Aip AH receptor-interacting protein, Rattus norvegicus

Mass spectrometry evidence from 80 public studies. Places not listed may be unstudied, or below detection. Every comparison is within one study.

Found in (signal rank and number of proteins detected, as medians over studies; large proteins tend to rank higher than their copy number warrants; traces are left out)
  cerebellum molecular layer; rank 680 of 5100 (1 study)
  cerebellar white matter; rank 710 of 4900 (1 study)
  astrocytes; rank 740 of 3700 (1 study)
  primitive heart tube; rank 1200 of 7100 (1 study)
  PC12 cells; rank 880 of 3600 (3 studies, 590 to 1400)
  heart primordium; rank 1300 of 7200 (1 study)
  INS-1E cells; rank 1200 of 6300 (2 studies, 990 to 1500)
  visual cortex; rank 700 of 1900 (1 study)
  INS-1 832/13 cells; rank 980 of 3200 (1 study)
  lung; rank 1300 of 5100 (3 studies, 1100 to 1500)
  INS-1 cells; rank 1300 of 5000 (1 study)
  C6 cells; rank 670 of 1300 (1 study)
  cultured neuronal cells; rank 1500 of 6300 (1 study)
  thymus; rank 1200 of 3800 (1 study)
  trigeminal ganglion; rank 1400 of 4800 (1 study)
  frontal cortex; rank 1600 of 5800 (2 studies, 1500 to 1600)
  skeletal muscle; rank 1200 of 3400 (1 study)
  spinal cord; rank 1700 of 5500 (4 studies, 1200 to 1900)
  cardiac fibroblasts; rank 1200 of 2800 (1 study)
  cardiomyocytes; rank 1300 of 3500 (4 studies, 750 to 1400)
  spleen; rank 1200 of 2600 (1 study)
  lateral septum; rank 1400 of 3800 (1 study)
  kidney; rank 1500 of 4000 (4 studies, 1300 to 1800)
  right atrium; rank 1800 of 5700 (1 study)
  NR8383 cells; rank 1900 of 6000 (1 study)
  left atrium; rank 1900 of 5600 (1 study)
  medial prefrontal cortex; rank 1700 of 4500 (1 study)
  right ventricle; rank 1900 of 5300 (1 study)
  cortical neurons; rank 1500 of 3300 (2 studies, 1200 to 1800)
  cochlea; rank 1200 of 2000 (1 study)
  liver; rank 1600 of 3500 (9 studies, middle half 1400 to 2100)
  left ventricle; rank 2000 of 5400 (1 study)
  hippocampus; rank 1900 of 4600 (8 studies, middle half 1800 to 2000)
  neurointermediate lobe of pituitary; rank 2400 of 7400 (2 studies, 2200 to 2600)
  kidney tubules; rank 2200 of 5900 (1 study)
  RCS cells; rank 1600 of 3400 (1 study)
  nucleus accumbens; rank 2200 of 5900 (2 studies, 1300 to 3100)
  cerebral cortex; rank 1800 of 3900 (1 study)
  heart ventricle; rank 1300 of 2100 (1 study)
  brain; rank 1700 of 3200 (7 studies, 1200 to 2200)
  bone marrow mesenchymal stromal cells; rank 2500 of 7300 (1 study)
  oligodendrocyte precursor cells; rank 1700 of 3400 (1 study)
  spermatocytes; rank 2000 of 4300 (1 study)
  glomerulus; rank 2400 of 6200 (1 study)
  testis; rank 1700 of 3000 (4 studies, 1400 to 2100)
  heart; rank 2000 of 4300 (8 studies, middle half 1300 to 2100)
  heart left ventricle; rank 1900 of 3400 (3 studies, 1900 to 2200)
  ovary; rank 1700 of 2400 (1 study)
  neocortex; rank 2000 of 3300 (1 study)
  medial amygdala; rank 2500 of 4500 (1 study)
  submandibular gland; rank 2600 of 4700 (1 study)
  atrial cardiomyocytes; rank 2600 of 4400 (1 study)

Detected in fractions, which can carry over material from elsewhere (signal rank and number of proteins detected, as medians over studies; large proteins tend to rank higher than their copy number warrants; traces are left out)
  INS-1E cells, cytoplasm; rank 710 of 6800 (1 study)
  frontal cortex, synaptosomes; rank 1700 of 6700 (1 study)

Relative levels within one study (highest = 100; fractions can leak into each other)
  fractions of INS-1E cells: cytoplasm 100, whole 32, nucleus 3, membranes 2

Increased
  Tbx18 transduction vs GFP transduction — neonatal rat ventricular myocytes in culture — 1.5-fold (n=5)

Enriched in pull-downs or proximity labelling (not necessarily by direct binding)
  PDE3A1-mCherry pull-down vs mCherry alone — RFP-Trap pull-downs from neonatal rat ventricular myocytes — 2.5-fold (n=3)

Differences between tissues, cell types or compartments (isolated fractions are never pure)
  cytoplasm vs total lysate — Rattus norvegicus INS-1E cells — 2.4-fold higher (n=3)
  membrane fraction vs total lysate — Rattus norvegicus INS-1E cells — 18-fold lower (n=3)
  nucleus vs total lysate — Rattus norvegicus INS-1E cells — 10-fold lower (n=3)